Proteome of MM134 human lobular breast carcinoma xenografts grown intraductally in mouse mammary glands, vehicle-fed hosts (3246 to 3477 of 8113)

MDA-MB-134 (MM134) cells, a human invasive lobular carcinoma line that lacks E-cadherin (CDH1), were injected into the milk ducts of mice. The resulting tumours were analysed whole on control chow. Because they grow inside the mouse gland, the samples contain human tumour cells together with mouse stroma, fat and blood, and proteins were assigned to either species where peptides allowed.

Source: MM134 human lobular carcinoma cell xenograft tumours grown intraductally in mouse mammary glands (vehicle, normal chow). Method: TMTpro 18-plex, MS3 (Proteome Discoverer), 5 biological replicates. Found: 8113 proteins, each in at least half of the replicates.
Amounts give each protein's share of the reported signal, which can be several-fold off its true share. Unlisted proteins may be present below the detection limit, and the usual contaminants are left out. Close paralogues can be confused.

| Gene | Accession | Name | Organism | Amount (ppm) | Seen in |
| --- | --- | --- | --- | --- | --- |
| KRI1 | Q8N9T8 | Protein KRI1 homolog | Homo sapiens | 75 | 5/5 |
| Ehd3 | Q9QXY6 | EH domain-containing protein 3 | Mus musculus | 75 | 5/5 |
| Cs | Q9CZU6 | Citrate synthase, mitochondrial | Mus musculus | 75 | 5/5 |
| RAB21 | Q9UL25 | Ras-related protein Rab-21 | Homo sapiens | 75 | 5/5 |
| SERGEF | Q9UGK8 | Secretion-regulating guanine nucleotide exchange factor | Homo sapiens | 75 | 5/5 |
| MKI67 | P46013 | Proliferation marker protein Ki-67 | Homo sapiens | 75 | 5/5 |
| RERE | Q9P2R6 | Arginine-glutamic acid dipeptide repeats protein | Homo sapiens | 75 | 5/5 |
| Clybl | Q8R4N0 | Citramalyl-CoA lyase, mitochondrial | Mus musculus | 75 | 5/5 |
| SPATA20 | Q8TB22 | Spermatogenesis-associated protein 20 | Homo sapiens | 75 | 5/5 |
| Hspa8 | P63017 | Heat shock cognate 71 kDa protein | Mus musculus | 75 | 5/5 |
| Ccdc50 | Q810U5 | Coiled-coil domain-containing protein 50 | Mus musculus | 75 | 5/5 |
| GTPBP10 | A4D1E9 | GTP-binding protein 10 | Homo sapiens | 75 | 5/5 |
| SAMHD1 | Q9Y3Z3 | Deoxynucleoside triphosphate triphosphohydrolase SAMHD1 | Homo sapiens | 75 | 5/5 |
| TMED10 | P49755 | Transmembrane emp24 domain-containing protein 10 | Homo sapiens | 75 | 5/5 |
| DUS1L | Q6P1R4 | tRNA-dihydrouridine(16/17) synthase [NAD(P)(+)]-like | Homo sapiens | 75 | 5/5 |
| Pdpn | Q62011 | Podoplanin | Mus musculus | 75 | 5/5 |
| SEPTIN3 | Q9UH03 | Neuronal-specific septin-3 | Homo sapiens | 75 | 5/5 |
| RAB4A | P20338 | Ras-related protein Rab-4A | Homo sapiens | 75 | 5/5 |
| MRPS2 | Q9Y399 | Small ribosomal subunit protein uS2m | Homo sapiens | 75 | 5/5 |
| Cct8 | P42932 | T-complex protein 1 subunit theta | Mus musculus | 75 | 5/5 |
| RING1 | Q06587 | E3 ubiquitin-protein ligase RING1 | Homo sapiens | 75 | 5/5 |
| RABAC1 | Q9UI14 | Prenylated Rab acceptor protein 1 | Homo sapiens | 75 | 5/5 |
| RIGI | O95786 | Antiviral innate immune response receptor RIG-I | Homo sapiens | 75 | 5/5 |
| ANKRD17 | O75179 | Ankyrin repeat domain-containing protein 17 | Homo sapiens | 75 | 5/5 |
| GYS1 | P13807 | Glycogen [starch] synthase, muscle | Homo sapiens | 74 | 5/5 |
| MIS12 | Q9H081 | Protein MIS12 homolog | Homo sapiens | 74 | 5/5 |
| CRBN | Q96SW2 | Protein cereblon | Homo sapiens | 74 | 5/5 |
| APOL2 | Q9BQE5 | Apolipoprotein L2 | Homo sapiens | 74 | 5/5 |
| OLA1 | Q9NTK5 | Obg-like ATPase 1 | Homo sapiens | 74 | 5/5 |
| Itih3 | Q61704 | Inter-alpha-trypsin inhibitor heavy chain H3 | Mus musculus | 74 | 5/5 |
| ITSN1 | Q15811 | Intersectin-1 | Homo sapiens | 74 | 5/5 |
| Mcts1 | Q9DB27 | Malignant T-cell-amplified sequence 1 | Mus musculus | 74 | 5/5 |
| Thbs1 | P35441 | Thrombospondin-1 | Mus musculus | 74 | 5/5 |
| SEC24A | O95486 | Protein transport protein Sec24A | Homo sapiens | 74 | 5/5 |
| MRPL10 | Q7Z7H8 | Large ribosomal subunit protein uL10m | Homo sapiens | 74 | 5/5 |
| GATC | O43716 | Glutamyl-tRNA(Gln) amidotransferase subunit C, mitochondrial | Homo sapiens | 74 | 5/5 |
| TCAF2 | A6NFQ2 | TRPM8 channel-associated factor 2 | Homo sapiens | 74 | 5/5 |
| Sntb1 | Q99L88 | Beta-1-syntrophin | Mus musculus | 74 | 5/5 |
| EPB41 | P11171 | Protein 4.1 | Homo sapiens | 74 | 5/5 |
| Abcf3 | Q8K268 | ATP-binding cassette sub-family F member 3 | Mus musculus | 74 | 5/5 |
| Sgcd | P82347 | Delta-sarcoglycan | Mus musculus | 74 | 5/5 |
| NUBP1 | P53384 | Cytosolic Fe-S cluster assembly factor NUBP1 | Homo sapiens | 74 | 5/5 |
| CCDC88C | Q9P219 | Protein Daple | Homo sapiens | 74 | 5/5 |
| RAP2B | P61225 | Ras-related protein Rap-2b | Homo sapiens | 74 | 5/5 |
| PLEKHA6 | Q9Y2H5 | Pleckstrin homology domain-containing family A member 6 | Homo sapiens | 74 | 5/5 |
| Atp8a1 | P70704 | Phospholipid-transporting ATPase IA | Mus musculus | 74 | 5/5 |
| Nmt1 | O70310 | Glycylpeptide N-tetradecanoyltransferase 1 | Mus musculus | 74 | 5/5 |
| STX18 | Q9P2W9 | Syntaxin-18 | Homo sapiens | 74 | 5/5 |
| SH3GL1 | Q99961 | Endophilin-A2 | Homo sapiens | 74 | 5/5 |
| RFXAP | O00287 | Regulatory factor X-associated protein | Homo sapiens | 74 | 5/5 |
| SUFU | Q9UMX1 | Suppressor of fused homolog | Homo sapiens | 74 | 5/5 |
| Col1a1 | P11087 | Collagen alpha-1(I) chain | Mus musculus | 74 | 5/5 |
| ERC1 | Q8IUD2 | ELKS/Rab6-interacting/CAST family member 1 | Homo sapiens | 74 | 5/5 |
| ZNF318 | Q5VUA4 | Zinc finger protein 318 | Homo sapiens | 74 | 5/5 |
| Alad | P10518 | Delta-aminolevulinic acid dehydratase | Mus musculus | 74 | 5/5 |
| Golim4 | Q8BXA1 | Golgi integral membrane protein 4 | Mus musculus | 74 | 5/5 |
| Aox1 | O54754 | Aldehyde oxidase 1 | Mus musculus | 74 | 5/5 |
| RAB11A | P62491 | Ras-related protein Rab-11A | Homo sapiens | 74 | 5/5 |
| COG3 | Q96JB2 | Conserved oligomeric Golgi complex subunit 3 | Homo sapiens | 74 | 5/5 |
| Pmm2 | Q9Z2M7 | Phosphomannomutase 2 | Mus musculus | 73 | 5/5 |
| Entpd1 | P55772 | Ectonucleoside triphosphate diphosphohydrolase 1 | Mus musculus | 73 | 5/5 |
| TRRAP | Q9Y4A5 | Transformation/transcription domain-associated protein | Homo sapiens | 73 | 5/5 |
| ENGASE | Q8NFI3 | Cytosolic endo-beta-N-acetylglucosaminidase | Homo sapiens | 73 | 5/5 |
| Pold2 | O35654 | DNA polymerase delta subunit 2 | Mus musculus | 73 | 5/5 |
| Tufm | Q8BFR5 | Elongation factor Tu, mitochondrial | Mus musculus | 73 | 5/5 |
| EEFSEC | P57772 | Selenocysteine-specific elongation factor | Homo sapiens | 73 | 5/5 |
| IDH3G | P51553 | Isocitrate dehydrogenase [NAD] subunit gamma, mitochondrial | Homo sapiens | 73 | 5/5 |
| MIEN1 | Q9BRT3 | Migration and invasion enhancer 1 | Homo sapiens | 73 | 5/5 |
| EXOC8 | Q8IYI6 | Exocyst complex component 8 | Homo sapiens | 73 | 5/5 |
| Snap23 | O09044 | Synaptosomal-associated protein 23 | Mus musculus | 73 | 5/5 |
| MTPAP | Q9NVV4 | Poly(A) RNA polymerase, mitochondrial | Homo sapiens | 73 | 5/5 |
| Gtf2b | P62915 | Transcription initiation factor IIB | Mus musculus | 73 | 5/5 |
| DIP2A | Q14689 | Disco-interacting protein 2 homolog A | Homo sapiens | 73 | 5/5 |
| MTX2 | O75431 | Metaxin-2 | Homo sapiens | 73 | 5/5 |
| Rnf213 | E9Q555 | E3 ubiquitin-protein ligase RNF213 | Mus musculus | 73 | 5/5 |
| Ndufc2 | Q9CQ54 | NADH dehydrogenase [ubiquinone] 1 subunit C2 | Mus musculus | 73 | 5/5 |
| EXOSC8 | Q96B26 | Exosome complex component RRP43 | Homo sapiens | 73 | 3/5 |
| ERBIN | Q96RT1 | Erbin | Homo sapiens | 73 | 5/5 |
| SDC1 | P18827 | Syndecan-1 | Homo sapiens | 73 | 5/5 |
| VMA22 | Q96NT0 | Vacuolar ATPase assembly protein VMA22 | Homo sapiens | 73 | 5/5 |
| Ndrg1 | Q62433 | Protein NDRG1 | Mus musculus | 72 | 5/5 |
| LAMC1 | P11047 | Laminin subunit gamma-1 | Homo sapiens | 72 | 5/5 |
| SF3A2 | Q15428 | Splicing factor 3A subunit 2 | Homo sapiens | 72 | 5/5 |
| ATG7 | O95352 | Ubiquitin-like modifier-activating enzyme ATG7 | Homo sapiens | 72 | 5/5 |
| PEG10 | Q86TG7 | Retrotransposon-derived protein PEG10 | Homo sapiens | 72 | 5/5 |
| CDC26 | Q8NHZ8 | Anaphase-promoting complex subunit CDC26 | Homo sapiens | 72 | 5/5 |
| SEPTIN5 | Q99719 | Septin-5 | Homo sapiens | 72 | 5/5 |
| STC2 | O76061 | Stanniocalcin-2 | Homo sapiens | 72 | 5/5 |
| GFM2 | Q969S9 | Ribosome-releasing factor 2, mitochondrial | Homo sapiens | 72 | 5/5 |
| HACD3 | Q9P035 | Very-long-chain (3R)-3-hydroxyacyl-CoA dehydratase 3 | Homo sapiens | 72 | 5/5 |
| UBE2E1 | P51965 | Ubiquitin-conjugating enzyme E2 E1 | Homo sapiens | 72 | 5/5 |
| Sipa1 | P46062 | Signal-induced proliferation-associated protein 1 | Mus musculus | 72 | 5/5 |
| Atp1b3 | P97370 | Sodium/potassium-transporting ATPase subunit beta-3 | Mus musculus | 72 | 5/5 |
| Myo1c | Q9WTI7 | Unconventional myosin-Ic | Mus musculus | 72 | 5/5 |
| PRMT5 | O14744 | Protein arginine N-methyltransferase 5 | Homo sapiens | 72 | 5/5 |
| RIC8A | Q9NPQ8 | Chaperone Ric-8A | Homo sapiens | 72 | 5/5 |
| Ppic | P30412 | Peptidyl-prolyl cis-trans isomerase C | Mus musculus | 72 | 5/5 |
| BOP1 | Q14137 | Ribosome biogenesis protein BOP1 | Homo sapiens | 72 | 5/5 |
| IPO4 | Q8TEX9 | Importin-4 | Homo sapiens | 72 | 5/5 |
| Kars1 | Q99MN1 | Lysine--tRNA ligase | Mus musculus | 72 | 5/5 |
| Hprt1 | P00493 | Hypoxanthine-guanine phosphoribosyltransferase | Mus musculus | 72 | 5/5 |
| NCOR2 | Q9Y618 | Nuclear receptor corepressor 2 | Homo sapiens | 72 | 5/5 |
| SPG7 | Q9UQ90 | Mitochondrial inner membrane m-AAA protease component paraplegin | Homo sapiens | 72 | 5/5 |
| Trarg1 | Q8C838 | Trafficking regulator of GLUT4 1 | Mus musculus | 72 | 5/5 |
| Rerg | Q8R367 | Ras-related and estrogen-regulated growth inhibitor | Mus musculus | 72 | 5/5 |
| YJU2 | Q9BW85 | Splicing factor YJU2 | Homo sapiens | 71 | 5/5 |
| NDUFV1 | P49821 | NADH dehydrogenase [ubiquinone] flavoprotein 1, mitochondrial | Homo sapiens | 71 | 5/5 |
| NEO1 | Q92859 | Neogenin | Homo sapiens | 71 | 5/5 |
| Emilin2 | Q8K482 | EMILIN-2 | Mus musculus | 71 | 5/5 |
| Cbr1 | P48758 | Carbonyl reductase [NADPH] 1 | Mus musculus | 71 | 5/5 |
| RAD21 | O60216 | Double-strand-break repair protein rad21 homolog | Homo sapiens | 71 | 5/5 |
| TP53RK | Q96S44 | EKC/KEOPS complex subunit TP53RK | Homo sapiens | 71 | 5/5 |
| Akr1a1 | Q9JII6 | Aldo-keto reductase family 1 member A1 | Mus musculus | 71 | 5/5 |
| Denr | Q9CQJ6 | Density-regulated protein | Mus musculus | 71 | 5/5 |
| MORC2 | Q9Y6X9 | ATPase MORC2 | Homo sapiens | 71 | 5/5 |
| DPH2 | Q9BQC3 | 2-(3-amino-3-carboxypropyl)histidine synthase subunit 2 | Homo sapiens | 71 | 5/5 |
| PRPSAP2 | O60256 | Phosphoribosyl pyrophosphate synthase-associated protein 2 | Homo sapiens | 71 | 5/5 |
| ATXN2L | Q8WWM7 | Ataxin-2-like protein | Homo sapiens | 71 | 5/5 |
| TRIP10 | Q15642 | Cdc42-interacting protein 4 | Homo sapiens | 71 | 5/5 |
| SLC27A3 | Q5K4L6 | Long-chain fatty acid transport protein 3 | Homo sapiens | 71 | 5/5 |
| DHRS4 | Q9BTZ2 | Dehydrogenase/reductase SDR family member 4 | Homo sapiens | 71 | 5/5 |
| Pdgfrb | P05622 | Platelet-derived growth factor receptor beta | Mus musculus | 71 | 5/5 |
| ERCC3 | P19447 | General transcription and DNA repair factor IIH helicase/translocase subunit XPB | Homo sapiens | 71 | 5/5 |
| SVIL | O95425 | Supervillin | Homo sapiens | 71 | 5/5 |
| Stat1 | P42225 | Signal transducer and activator of transcription 1 | Mus musculus | 71 | 5/5 |
| ATG2B | Q96BY7 | Autophagy-related protein 2 homolog B | Homo sapiens | 71 | 5/5 |
| MYL6B | P14649 | Myosin light chain 6B | Homo sapiens | 71 | 5/5 |
| MBP | P02686 | Myelin basic protein | Homo sapiens | 71 | 5/5 |
| Tpd52 | Q62393 | Tumor protein D52 | Mus musculus | 71 | 5/5 |
| COG1 | Q8WTW3 | Conserved oligomeric Golgi complex subunit 1 | Homo sapiens | 71 | 5/5 |
| ARL8B | Q9NVJ2 | ADP-ribosylation factor-like protein 8B | Homo sapiens | 71 | 5/5 |
| Nmi | O35309 | N-myc-interactor | Mus musculus | 71 | 5/5 |
| SYPL1 | Q16563 | Synaptophysin-like protein 1 | Homo sapiens | 71 | 5/5 |
| BRD4 | O60885 | Bromodomain-containing protein 4 | Homo sapiens | 71 | 5/5 |
| Coro1c | Q9WUM4 | Coronin-1C | Mus musculus | 71 | 5/5 |
| Cox6b1 | P56391 | Cytochrome c oxidase subunit 6B1 | Mus musculus | 71 | 5/5 |
| DDX50 | Q9BQ39 | ATP-dependent RNA helicase DDX50 | Homo sapiens | 71 | 5/5 |
| Mug1 | P28665 | Murinoglobulin-1 | Mus musculus | 71 | 5/5 |
| SPINT1 | O43278 | Kunitz-type protease inhibitor 1 | Homo sapiens | 71 | 5/5 |
| Rp2 | Q9EPK2 | Protein XRP2 | Mus musculus | 71 | 5/5 |
| Adpgk | Q8VDL4 | ADP-dependent glucokinase | Mus musculus | 71 | 5/5 |
| LDHD | Q86WU2 | Probable D-lactate dehydrogenase, mitochondrial | Homo sapiens | 70 | 5/5 |
| SLC30A5 | Q8TAD4 | Proton-coupled zinc antiporter SLC30A5 | Homo sapiens | 70 | 5/5 |
| Prph | P15331 | Peripherin | Mus musculus | 70 | 5/5 |
| H6pd | Q8CFX1 | GDH/6PGL endoplasmic bifunctional protein | Mus musculus | 70 | 5/5 |
| Eef1g | Q9D8N0 | Elongation factor 1-gamma | Mus musculus | 70 | 5/5 |
| MICAL3 | Q7RTP6 | [F-actin]-monooxygenase MICAL3 | Homo sapiens | 70 | 5/5 |
| DTD1 | Q8TEA8 | D-aminoacyl-tRNA deacylase 1 | Homo sapiens | 70 | 5/5 |
| IRF2BP1 | Q8IU81 | Interferon regulatory factor 2-binding protein 1 | Homo sapiens | 70 | 5/5 |
| GNA13 | Q14344 | Guanine nucleotide-binding protein subunit alpha-13 | Homo sapiens | 70 | 5/5 |
| SNIP1 | Q8TAD8 | Smad nuclear-interacting protein 1 | Homo sapiens | 70 | 5/5 |
| QTRT2 | Q9H974 | Queuine tRNA-ribosyltransferase accessory subunit 2 | Homo sapiens | 70 | 5/5 |
| CORO1C | Q9ULV4 | Coronin-1C | Homo sapiens | 70 | 5/5 |
| EPN2 | O95208 | Epsin-2 | Homo sapiens | 70 | 5/5 |
| Snx1 | Q9WV80 | Sorting nexin-1 | Mus musculus | 70 | 5/5 |
| RUFY3 | Q7L099 | Protein RUFY3 | Homo sapiens | 70 | 5/5 |
| SIRT1 | Q96EB6 | NAD-dependent protein deacetylase sirtuin-1 | Homo sapiens | 70 | 5/5 |
| TRAPPC13 | A5PLN9 | Trafficking protein particle complex subunit 13 | Homo sapiens | 70 | 5/5 |
| Vat1 | Q62465 | Synaptic vesicle membrane protein VAT-1 homolog | Mus musculus | 70 | 5/5 |
| LIMS1 | P48059 | LIM and senescent cell antigen-like-containing domain protein 1 | Homo sapiens | 70 | 5/5 |
| TAF4 | O00268 | Transcription initiation factor TFIID subunit 4 | Homo sapiens | 70 | 5/5 |
| Sdhb | Q9CQA3 | Succinate dehydrogenase [ubiquinone] iron-sulfur subunit, mitochondrial | Mus musculus | 70 | 5/5 |
| L3hypdh | Q9CXA2 | Trans-L-3-hydroxyproline dehydratase | Mus musculus | 70 | 5/5 |
| SEC13 | P55735 | Protein SEC13 homolog | Homo sapiens | 70 | 5/5 |
| VPS26C | O14972 | Vacuolar protein sorting-associated protein 26C | Homo sapiens | 70 | 5/5 |
| Anxa4 | P97429 | Annexin A4 | Mus musculus | 70 | 5/5 |
| DAAM1 | Q9Y4D1 | Disheveled-associated activator of morphogenesis 1 | Homo sapiens | 70 | 5/5 |
| DIP2C | Q9Y2E4 | Disco-interacting protein 2 homolog C | Homo sapiens | 70 | 5/5 |
| Ndufb5 | Q9CQH3 | NADH dehydrogenase [ubiquinone] 1 beta subcomplex subunit 5, mitochondrial | Mus musculus | 70 | 5/5 |
| C11orf68 | Q9H3H3 | UPF0696 protein C11orf68 | Homo sapiens | 69 | 5/5 |
| Pgrmc2 | Q80UU9 | Membrane-associated progesterone receptor component 2 | Mus musculus | 69 | 5/5 |
| SQSTM1 | Q13501 | Sequestosome-1 | Homo sapiens | 69 | 5/5 |
| GBE1 | Q04446 | 1,4-alpha-glucan-branching enzyme | Homo sapiens | 69 | 5/5 |
| AAMP | Q13685 | Angio-associated migratory cell protein | Homo sapiens | 69 | 5/5 |
| POLD3 | Q15054 | DNA polymerase delta subunit 3 | Homo sapiens | 69 | 5/5 |
| Taok3 | Q8BYC6 | Serine/threonine-protein kinase TAO3 | Mus musculus | 69 | 5/5 |
| PSMD3 | O43242 | 26S proteasome non-ATPase regulatory subunit 3 | Homo sapiens | 69 | 5/5 |
| MCUR1 | Q96AQ8 | Mitochondrial calcium uniporter regulator 1 | Homo sapiens | 69 | 5/5 |
| Hibch | Q8QZS1 | 3-hydroxyisobutyryl-CoA hydrolase, mitochondrial | Mus musculus | 69 | 5/5 |
| MANF | P55145 | Mesencephalic astrocyte-derived neurotrophic factor | Homo sapiens | 69 | 5/5 |
| NR2C2AP | Q86WQ0 | Nuclear receptor 2C2-associated protein | Homo sapiens | 69 | 5/5 |
| GCSH | P23434 | Glycine cleavage system H protein, mitochondrial | Homo sapiens | 69 | 5/5 |
| Grcc10 | O35127 | Protein C10 | Mus musculus | 69 | 5/5 |
| Dstn | Q9R0P5 | Destrin | Mus musculus | 69 | 5/5 |
| WDR82 | Q6UXN9 | WD repeat-containing protein 82 | Homo sapiens | 69 | 5/5 |
| NUDT1 | P36639 | Oxidized purine nucleoside triphosphate hydrolase | Homo sapiens | 69 | 5/5 |
| SPCS3 | P61009 | Signal peptidase complex subunit 3 | Homo sapiens | 69 | 5/5 |
| Pfkp | Q9WUA3 | ATP-dependent 6-phosphofructokinase, platelet type | Mus musculus | 69 | 5/5 |
| Cnpy4 | Q8BQ47 | Protein canopy homolog 4 | Mus musculus | 69 | 5/5 |
| Myo5a | Q99104 | Unconventional myosin-Va | Mus musculus | 69 | 5/5 |
| Tmem30a | Q8VEK0 | Cell cycle control protein 50A | Mus musculus | 69 | 5/5 |
| Polr2j | O08740 | DNA-directed RNA polymerase II subunit RPB11 | Mus musculus | 69 | 5/5 |
| PIK3R2 | O00459 | Phosphatidylinositol 3-kinase regulatory subunit beta | Homo sapiens | 69 | 5/5 |
| ZNF148 | Q9UQR1 | Zinc finger protein 148 | Homo sapiens | 69 | 5/5 |
| Cisd1 | Q91WS0 | CDGSH iron-sulfur domain-containing protein 1 | Mus musculus | 69 | 5/5 |
| CYP51A1 | Q16850 | Lanosterol 14-alpha demethylase | Homo sapiens | 69 | 5/5 |
| NCBP3 | Q53F19 | Nuclear cap-binding protein subunit 3 | Homo sapiens | 69 | 5/5 |
| ROCK2 | O75116 | Rho-associated protein kinase 2 | Homo sapiens | 69 | 5/5 |
| CAMK2N1 | Q7Z7J9 | Calcium/calmodulin-dependent protein kinase II inhibitor 1 | Homo sapiens | 69 | 5/5 |
| HSCB | Q8IWL3 | Iron-sulfur cluster co-chaperone protein HscB | Homo sapiens | 69 | 5/5 |
| TIMM10B | Q9Y5J6 | Mitochondrial import inner membrane translocase subunit Tim10 B | Homo sapiens | 69 | 5/5 |
| DUSP3 | P51452 | Dual specificity protein phosphatase 3 | Homo sapiens | 69 | 5/5 |
| Man2b2 | O54782 | Epididymis-specific alpha-mannosidase | Mus musculus | 68 | 5/5 |
| Lxn | P70202 | Latexin | Mus musculus | 68 | 5/5 |
| Scly | Q9JLI6 | Selenocysteine lyase | Mus musculus | 68 | 5/5 |
| POLDIP2 | Q9Y2S7 | Polymerase delta-interacting protein 2 | Homo sapiens | 68 | 5/5 |
| MRPL57 | Q9BQC6 | Large ribosomal subunit protein mL63 | Homo sapiens | 68 | 5/5 |
| PUM1 | Q14671 | Pumilio homolog 1 | Homo sapiens | 68 | 5/5 |
| Pecam1 | Q08481 | Platelet endothelial cell adhesion molecule | Mus musculus | 68 | 5/5 |
| MPRIP | Q6WCQ1 | Myosin phosphatase Rho-interacting protein | Homo sapiens | 68 | 5/5 |
| REPIN1 | Q9BWE0 | DNA-binding protein REPIN1 | Homo sapiens | 68 | 5/5 |
| Mtap | Q9CQ65 | S-methyl-5'-thioadenosine phosphorylase | Mus musculus | 68 | 5/5 |
| SF3B5 | Q9BWJ5 | Splicing factor 3B subunit 5 | Homo sapiens | 68 | 5/5 |
| UBE2V2 | Q15819 | Ubiquitin-conjugating enzyme E2 variant 2 | Homo sapiens | 68 | 5/5 |
| NOL6 | Q9H6R4 | Nucleolar protein 6 | Homo sapiens | 68 | 5/5 |
| ITFG1 | Q8TB96 | T-cell immunomodulatory protein | Homo sapiens | 68 | 5/5 |
| MFF | Q9GZY8 | Mitochondrial fission factor | Homo sapiens | 68 | 5/5 |
| EYA3 | Q99504 | Protein phosphatase EYA3 | Homo sapiens | 68 | 5/5 |
| MAP7D1 | Q3KQU3 | MAP7 domain-containing protein 1 | Homo sapiens | 68 | 5/5 |
| GTPBP6 | O43824 | Putative GTP-binding protein 6 | Homo sapiens | 68 | 5/5 |
| HEXD | Q8WVB3 | Hexosaminidase D | Homo sapiens | 68 | 5/5 |
| ZNF622 | Q969S3 | Cytoplasmic 60S subunit biogenesis factor ZNF622 | Homo sapiens | 68 | 5/5 |
| CAMKK2 | Q96RR4 | Calcium/calmodulin-dependent protein kinase kinase 2 | Homo sapiens | 68 | 5/5 |
| Hadhb | Q99JY0 | Trifunctional enzyme subunit beta, mitochondrial | Mus musculus | 68 | 5/5 |
| PRKACA | P17612 | cAMP-dependent protein kinase catalytic subunit alpha | Homo sapiens | 68 | 5/5 |
| PTPRN2 | Q92932 | Receptor-type tyrosine-protein phosphatase N2 | Homo sapiens | 68 | 5/5 |
| KCTD15 | Q96SI1 | BTB/POZ domain-containing protein KCTD15 | Homo sapiens | 68 | 5/5 |
| Aldh3b2 | E9Q3E1 | Aldehyde dehydrogenase family 3 member B2 | Mus musculus | 68 | 5/5 |
| Map1b | P14873 | Microtubule-associated protein 1B | Mus musculus | 68 | 5/5 |
| Ppa2 | Q91VM9 | Inorganic pyrophosphatase 2, mitochondrial | Mus musculus | 68 | 5/5 |
| RPP40 | O75818 | Ribonuclease P protein subunit p40 | Homo sapiens | 68 | 5/5 |
| DNAJC7 | Q99615 | DnaJ homolog subfamily C member 7 | Homo sapiens | 68 | 5/5 |